## TG 22:1_30:2

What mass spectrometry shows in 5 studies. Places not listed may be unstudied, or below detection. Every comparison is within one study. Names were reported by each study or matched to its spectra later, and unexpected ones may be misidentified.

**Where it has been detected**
* blood plasma (Homo sapiens): 3 studies
* blood serum (Homo sapiens): 1 study
* white adipose tissue (Myotis lucifugus): 1 study